# PP_1126 (Hydrolase, putative) in Pseudomonas putida

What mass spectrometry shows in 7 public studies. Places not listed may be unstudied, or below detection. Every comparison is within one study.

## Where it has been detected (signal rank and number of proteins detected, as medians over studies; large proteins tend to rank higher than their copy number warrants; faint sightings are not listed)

cultured cells  #1100 of 2100 (6 studies, 850 to 2100)

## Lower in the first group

48 h vs 8 h in deepwell plates [Pseudomonas putida KT2440 engineered strain 2595]: 1.9× (n=3)
50 uM PQQ vs DMSO, start-phase culture [Pseudomonas putida KT2440 cells]: 1.9× (n=4)